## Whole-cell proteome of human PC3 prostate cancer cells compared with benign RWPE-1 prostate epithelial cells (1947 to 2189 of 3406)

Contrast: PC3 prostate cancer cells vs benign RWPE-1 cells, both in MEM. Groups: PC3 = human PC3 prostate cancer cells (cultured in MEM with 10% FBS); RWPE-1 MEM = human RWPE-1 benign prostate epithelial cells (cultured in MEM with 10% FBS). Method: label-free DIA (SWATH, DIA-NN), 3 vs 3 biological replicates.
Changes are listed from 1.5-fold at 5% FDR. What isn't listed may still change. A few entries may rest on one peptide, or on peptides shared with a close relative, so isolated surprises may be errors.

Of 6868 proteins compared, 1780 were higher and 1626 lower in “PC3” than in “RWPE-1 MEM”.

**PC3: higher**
Gene name	Name	Factor	Consistent replicates
FAM83D	Protein FAM83D	2.2×	3/3
TRABD	TraB domain-containing protein	2.2×	3/3
TMA7	Translation machinery-associated protein 7	2.2×	3/3
RAB12	Ras-related protein Rab-12	2.2×	3/3
SAR1A	Small COPII coat GTPase SAR1A	2.2×	3/3
CORO1B	Coronin-1B	2.2×	3/3
TSPO	Translocator protein	2.2×	3/3
NME1	Nucleoside diphosphate kinase A	2.2×	3/3
PPP4R3B	Serine/threonine-protein phosphatase 4 regulatory subunit 3B	2.2×	3/3
CPTP	Ceramide-1-phosphate transfer protein	2.2×	3/3
NAMPT	Nicotinamide phosphoribosyltransferase	2.2×	3/3
AGPAT1	1-acyl-sn-glycerol-3-phosphate acyltransferase alpha	2.2×	3/3
ZDHHC17	Palmitoyltransferase ZDHHC17	2.2×	3/3
RETREG2	Reticulophagy regulator 2	2.2×	3/3
TST	Thiosulfate sulfurtransferase	2.2×	3/3
TUBB	Tubulin beta chain	2.2×	3/3
AKT1S1	Proline-rich AKT1 substrate 1	2.2×	3/3
SLC35A3	UDP-N-acetylglucosamine transporter	2.2×	3/3
GLT8D1	Glycosyltransferase 8 domain-containing protein 1	2.2×	3/3
TTK	Dual specificity protein kinase TTK	2.2×	3/3
RBFOX2	RNA binding protein fox-1 homolog 2	2.1×	3/3
B4GALT4	Beta-1,4-galactosyltransferase 4	2.1×	3/3
SDF2L1	Stromal cell-derived factor 2-like protein 1	2.1×	3/3
DDA1	DET1- and DDB1-associated protein 1	2.1×	3/3
SUMO3	Small ubiquitin-related modifier 3	2.1×	3/3
PDE6D	Retinal rod rhodopsin-sensitive cGMP 3',5'-cyclic phosphodiesterase subunit delta	2.1×	3/3
PRXL2B	Prostamide/prostaglandin F synthase	2.1×	3/3
METTL2A	tRNA N(3)-cytidine methyltransferase METTL2A	2.1×	3/3
MAX	Protein max	2.1×	3/3
WDHD1	WD repeat and HMG-box DNA-binding protein 1	2.1×	3/3
STAU2	Double-stranded RNA-binding protein Staufen homolog 2	2.1×	3/3
NME2	Nucleoside diphosphate kinase B	2.1×	3/3
VPS8	Vacuolar protein sorting-associated protein 8 homolog	2.1×	3/3
PRKAR1B	cAMP-dependent protein kinase type I-beta regulatory subunit	2.1×	3/3
CD59	CD59 glycoprotein	2.1×	3/3
MYD88	Myeloid differentiation primary response protein MyD88	2.1×	3/3
UBE2L6	Ubiquitin/ISG15-conjugating enzyme E2 L6	2.1×	3/3
PDE12	2',5'-phosphodiesterase 12	2.1×	3/3
PLK1	Serine/threonine-protein kinase PLK1	2.1×	3/3
SPHK1	Sphingosine kinase 1	2.1×	3/3
TXNRD1	Thioredoxin reductase 1, cytoplasmic	2.1×	3/3
MANBA	Beta-mannosidase	2.1×	3/3
RB1	Retinoblastoma-associated protein	2.1×	3/3
SEPTIN9	Septin-9	2.1×	3/3
PIGG	GPI ethanolamine phosphate transferase 2, catalytic subunit	2.1×	3/3
RALGAPA2	Ral GTPase-activating protein subunit alpha-2	2.1×	3/3
KIF15	Kinesin-like protein KIF15	2.1×	3/3
GPR89A/GPR89B	Golgi pH regulator A	2.1×	3/3
REXO2	Oligoribonuclease, mitochondrial	2.1×	3/3
PRPSAP1	Phosphoribosyl pyrophosphate synthase-associated protein 1	2.1×	3/3
STXBP2	Syntaxin-binding protein 2	2.1×	3/3
BOK	Bcl-2-related ovarian killer protein	2.1×	3/3
FKBP8	Peptidyl-prolyl cis-trans isomerase FKBP8	2.1×	3/3
TRIOBP	TRIO and F-actin-binding protein	2.1×	3/3
CDC42BPA	Serine/threonine-protein kinase MRCK alpha	2.1×	3/3
LRRC8E	Volume-regulated anion channel subunit LRRC8E	2.1×	3/3
TMX3	Protein disulfide-isomerase TMX3	2.1×	3/3
ENTPD6	Ectonucleoside triphosphate diphosphohydrolase 6	2.1×	3/3
ZDHHC3	Palmitoyltransferase ZDHHC3	2.1×	3/3
EPHB4	Ephrin type-B receptor 4	2.1×	3/3
TMEM101	Transmembrane protein 101	2.1×	3/3
APLP2	Amyloid beta precursor like protein 2	2.1×	3/3
UBR1	E3 ubiquitin-protein ligase UBR1	2.1×	3/3
AHCYL2	Adenosylhomocysteinase 3	2.1×	3/3
PLS1	Plastin-1	2.1×	3/3
DNAAF5	Dynein axonemal assembly factor 5	2.1×	3/3
ERGIC2	Endoplasmic reticulum-Golgi intermediate compartment protein 2	2.1×	3/3
DECR1	2,4-dienoyl-CoA reductase [(3E)-enoyl-CoA-producing], mitochondrial	2.1×	3/3
MAP3K4	Mitogen-activated protein kinase kinase kinase 4	2.1×	3/3
ALKBH7	Alpha-ketoglutarate-dependent dioxygenase alkB homolog 7, mitochondrial	2.1×	3/3
HAUS8	HAUS augmin-like complex subunit 8	2.1×	3/3
CCM2	Cerebral cavernous malformations 2 protein	2.1×	3/3
EPM2AIP1	EPM2A-interacting protein 1	2.1×	3/3
BTD	Biotinidase	2.1×	2/2
ROCK1	Rho-associated protein kinase 1	2.1×	3/3
PDIA3	Protein disulfide-isomerase A3	2.1×	3/3
GANAB	Neutral alpha-glucosidase AB	2.1×	3/3
PPM1A	Protein phosphatase 1A	2.1×	3/3
TRMT2A	tRNA (uracil-5-)-methyltransferase homolog A	2.1×	3/3
TMEM205	Transmembrane protein 205	2.1×	3/3
PIP4K2B	Phosphatidylinositol 5-phosphate 4-kinase type-2 beta	2.1×	3/3
GOSR2	Golgi SNAP receptor complex member 2	2.1×	3/3
FBXO21	F-box only protein 21	2.1×	3/3
IFT22	Intraflagellar transport protein 22 homolog	2.1×	3/3
RAB4B	Ras-related protein Rab-4B	2.1×	3/3
DDT	D-dopachrome decarboxylase	2.1×	3/3
KIFC1	Kinesin-like protein KIFC1	2.1×	3/3
MYCBP2	E3 ubiquitin-protein ligase MYCBP2	2.1×	3/3
USP33	Ubiquitin carboxyl-terminal hydrolase 33	2.1×	3/3
UEVLD	Ubiquitin-conjugating enzyme E2 variant 3	2.1×	3/3
NUDT4	Diphosphoinositol polyphosphate phosphohydrolase 2	2.1×	3/3
MCRIP1	Mapk-regulated corepressor-interacting protein 1	2.1×	3/3
PPP6R1	Serine/threonine-protein phosphatase 6 regulatory subunit 1	2.1×	3/3
SLC12A9	Solute carrier family 12 member 9	2.1×	3/3
SMCHD1	Structural maintenance of chromosomes flexible hinge domain-containing protein 1	2×	3/3
ARSB	Arylsulfatase B	2×	3/3
MCOLN1	Mucolipin-1	2×	3/3
PNKP	Bifunctional polynucleotide phosphatase/kinase	2×	3/3
ADD1	Alpha-adducin	2×	3/3
PTPRS	Receptor-type tyrosine-protein phosphatase S	2×	3/3
GK	Glycerol kinase	2×	3/3
TMEM109	Voltage-gated monoatomic cation channel TMEM109	2×	3/3
SIRT3	NAD-dependent protein deacetylase sirtuin-3, mitochondrial	2×	3/3
SIN3B	Paired amphipathic helix protein Sin3b	2×	3/3
KATNAL1	Katanin p60 ATPase-containing subunit A-like 1	2×	3/3
NUDT18	8-oxo-dGDP phosphatase NUDT18	2×	3/3
DHX30	ATP-dependent RNA helicase DHX30	2×	3/3
KDELR2	ER lumen protein-retaining receptor 2	2×	3/3
DNM1	Dynamin-1	2×	3/3
AP1M1	AP-1 complex subunit mu-1	2×	3/3
DKK1/DKK2	Dickkopf-related protein 1	2×	3/3
IPO5	Importin-5	2×	3/3
NISCH	Nischarin	2×	3/3
RACGAP1	Rac GTPase-activating protein 1	2×	3/3
TARS2	Threonine--tRNA ligase, mitochondrial	2×	3/3
DCAF1	DDB1- and CUL4-associated factor 1	2×	3/3
IGF2R	Cation-independent mannose-6-phosphate receptor	2×	3/3
TACC3	Transforming acidic coiled-coil-containing protein 3	2×	3/3
TASOR	Protein TASOR	2×	3/3
TAP2	Antigen peptide transporter 2	2×	3/3
LYSMD3	LysM and putative peptidoglycan-binding domain-containing protein 3	2×	3/3

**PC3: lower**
Symbol	Description	Factor	Consistent replicates
CENPC	Centromere protein C	1.9×	3/3
PMPCA	Mitochondrial-processing peptidase subunit alpha	1.9×	3/3
CTR9	RNA polymerase-associated protein CTR9 homolog	1.9×	3/3
EMG1	Ribosomal RNA small subunit methyltransferase NEP1	1.9×	3/3
KDM3B	Lysine-specific demethylase 3B	1.9×	3/3
CNRIP1	CB1 cannabinoid receptor-interacting protein 1	1.9×	3/3
UQCRFS1	Cytochrome b-c1 complex subunit Rieske, mitochondrial	1.9×	3/3
FER	Tyrosine-protein kinase Fer	1.9×	3/3
SLC31A1	High affinity copper uptake protein 1	1.9×	3/3
PDS5B	Sister chromatid cohesion protein PDS5 homolog B	1.9×	3/3
JAK1	Tyrosine-protein kinase JAK1	1.9×	3/3
NFYC	Nuclear transcription factor Y subunit gamma	1.9×	3/3
NOC3L	Nucleolar complex protein 3 homolog	1.9×	3/3
COX15	Heme A synthase COX15	1.9×	3/3
PDCL	Phosducin-like protein	1.9×	3/3
TEFM	Transcription elongation factor, mitochondrial	1.9×	3/3
SRSF3	Serine/arginine-rich splicing factor 3	1.9×	3/3
BCL2L13	Bcl-2-like protein 13	1.9×	3/3
RABL6	Rab-like protein 6	1.9×	3/3
PTBP1	Polypyrimidine tract-binding protein 1	1.9×	3/3
ORC1	Origin recognition complex subunit 1	1.9×	2/2
RIOK1	Serine/threonine-protein kinase RIO1	1.9×	3/3
TERF2	Telomeric repeat-binding factor 2	1.9×	3/3
OXCT1	Succinyl-CoA:3-ketoacid coenzyme A transferase 1, mitochondrial	1.9×	3/3
NABP1	SOSS complex subunit B2	1.9×	3/3
GEMIN4	Gem-associated protein 4	1.9×	3/3
PGM2	Phosphopentomutase	1.9×	3/3
TBCA	Tubulin-specific chaperone A	1.9×	3/3
RALYL	RNA-binding Raly-like protein	1.9×	3/3
TRA2A	Transformer-2 protein homolog alpha	1.9×	3/3
PSMB10	Proteasome subunit beta type-10	1.9×	3/3
LIG4	DNA ligase 4	1.9×	3/3
NNT	NAD(P) transhydrogenase, mitochondrial	1.9×	3/3
DAZAP1	DAZ-associated protein 1	1.9×	3/3
BORCS5	BLOC-1-related complex subunit 5	1.9×	3/3
DDX55	ATP-dependent RNA helicase DDX55	1.9×	3/3
CHD9	Chromodomain-helicase-DNA-binding protein 9	1.9×	2/2
PDS5A	Sister chromatid cohesion protein PDS5 homolog A	1.9×	3/3
MSMO1	Methylsterol monooxygenase 1	1.9×	3/3
NQO2	Ribosyldihydronicotinamide dehydrogenase [quinone]	1.9×	3/3
SHMT2	Serine hydroxymethyltransferase, mitochondrial	1.9×	3/3
CDK12	Cyclin-dependent kinase 12	1.9×	3/3
PARL	Presenilin-associated rhomboid-like protein, mitochondrial	1.9×	3/3
CMSS1	Protein CMSS1	1.9×	3/3
EHMT1	Histone-lysine N-methyltransferase EHMT1	1.9×	3/3
RPLP2	Large ribosomal subunit protein P2	1.9×	3/3
SPCS2	Signal peptidase complex subunit 2	1.9×	3/3
ZC3H11A	Zinc finger CCCH domain-containing protein 11A	1.8×	3/3
RNF149	E3 ubiquitin-protein ligase RNF149	1.8×	3/3
MIER1	Mesoderm induction early response protein 1	1.8×	3/3
HNRNPK	Heterogeneous nuclear ribonucleoprotein K	1.8×	3/3
NCBP3	Nuclear cap-binding protein subunit 3	1.8×	3/3
HNRNPUL1	Heterogeneous nuclear ribonucleoprotein U-like protein 1	1.8×	3/3
HDAC2	Histone deacetylase 2	1.8×	3/3
PTGS1	Prostaglandin G/H synthase 1	1.8×	2/2
CNDP2	Cytosolic non-specific dipeptidase	1.8×	3/3
HSPE1	10 kDa heat shock protein, mitochondrial	1.8×	3/3
LSM7	U6 snRNA-associated Sm-like protein LSm7	1.8×	3/3
NIBAN1	Protein Niban 1	1.8×	3/3
DBT	Lipoamide acyltransferase component of branched-chain alpha-keto acid dehydrogenase complex, mitochondrial	1.8×	3/3
RBM15	RNA-binding protein 15	1.8×	3/3
NCK1	SH2/SH3 adapter protein NCK1	1.8×	3/3
MCM5	DNA replication licensing factor MCM5	1.8×	3/3
PDF	Peptide deformylase, mitochondrial	1.8×	3/3
DLST	Dihydrolipoyllysine-residue succinyltransferase component of 2-oxoglutarate dehydrogenase complex, mitochondrial	1.8×	3/3
RBBP4	Histone-binding protein RBBP4	1.8×	3/3
MLLT1	Protein ENL	1.8×	3/3
MIX23	Protein MIX23	1.8×	3/3
SPEN	Msx2-interacting protein	1.8×	3/3
SPG7	Mitochondrial inner membrane m-AAA protease component paraplegin	1.8×	3/3
PUS1	Pseudouridylate synthase 1 homolog	1.8×	3/3
GATB	Glutamyl-tRNA(Gln) amidotransferase subunit B, mitochondrial	1.8×	3/3
NRAS	GTPase NRas	1.8×	3/3
SLTM	SAFB-like transcription modulator	1.8×	3/3
MRTFA	Myocardin-related transcription factor A	1.8×	3/3
CDK7	Cyclin-dependent kinase 7	1.8×	3/3
RFK	Riboflavin kinase	1.8×	2/2
PARP4	Protein mono-ADP-ribosyltransferase PARP4	1.8×	3/3
HSPH1	Heat shock protein 105 kDa	1.8×	3/3
AGL	Glycogen debranching enzyme	1.8×	3/3
CAAP1	Caspase activity and apoptosis inhibitor 1	1.8×	3/3
HNRNPA1	Heterogeneous nuclear ribonucleoprotein A1	1.8×	3/3
LARP4B	La-related protein 4B	1.8×	3/3
MTCH2	Mitochondrial carrier homolog 2	1.8×	3/3
SDHB	Succinate dehydrogenase [ubiquinone] iron-sulfur subunit, mitochondrial	1.8×	3/3
RALY	RNA-binding protein Raly	1.8×	3/3
PPP2R5C	Serine/threonine-protein phosphatase 2A 56 kDa regulatory subunit gamma isoform	1.8×	3/3
C6orf136	Uncharacterized protein C6orf136	1.8×	3/3
IK	Protein Red	1.8×	3/3
SMPDL3A	Cyclic GMP-AMP phosphodiesterase SMPDL3A	1.8×	3/3
PCCB	Propionyl-CoA carboxylase beta chain, mitochondrial	1.8×	3/3
IGF1R	Insulin-like growth factor 1 receptor	1.8×	3/3
COQ8A	Atypical kinase COQ8A, mitochondrial	1.8×	3/3
ITGB8	Integrin beta-8	1.8×	2/2
MAP7D1	MAP7 domain-containing protein 1	1.8×	3/3
POLR1G	DNA-directed RNA polymerase I subunit RPA34	1.8×	3/3
FAM111B	Serine protease FAM111B	1.8×	3/3
UBTF	Nucleolar transcription factor 1	1.8×	3/3
RAVER2	Ribonucleoprotein PTB-binding 2	1.8×	3/3
CRIM1	Cysteine-rich motor neuron 1 protein	1.8×	2/2
ZFP91	E3 ubiquitin-protein ligase ZFP91	1.8×	3/3
S100A16	Protein S100-A16	1.8×	3/3
GALT	Galactose-1-phosphate uridylyltransferase	1.8×	3/3
DHX8	ATP-dependent RNA helicase DHX8	1.8×	3/3
NCOA5	Nuclear receptor coactivator 5	1.8×	3/3
MYO19	Unconventional myosin-XIX	1.8×	3/3
GLMN	Glomulin	1.8×	3/3
LRP10	Low-density lipoprotein receptor-related protein 10	1.8×	3/3
MCM3	DNA replication licensing factor MCM3	1.8×	3/3
ITGAV	Integrin alpha-V	1.8×	3/3
DHODH	Dihydroorotate dehydrogenase (quinone), mitochondrial	1.8×	3/3
LSM3	U6 snRNA-associated Sm-like protein LSm3	1.8×	3/3
BORCS6	BLOC-1-related complex subunit 6	1.8×	3/3
B3GLCT	Beta-1,3-glucosyltransferase	1.8×	3/3
YWHAE	14-3-3 protein epsilon	1.8×	3/3
PELP1	Proline-, glutamic acid- and leucine-rich protein 1	1.8×	3/3
PRKD2	Serine/threonine-protein kinase D2	1.8×	3/3
TUFM	Elongation factor Tu, mitochondrial	1.8×	3/3
UNC45A	Protein unc-45 homolog A	1.8×	3/3
COA3	Cytochrome c oxidase assembly factor 3 homolog, mitochondrial	1.8×	3/3
TASOR2	Protein TASOR 2	1.8×	2/2
ACTR5	Actin-related protein 5	1.8×	3/3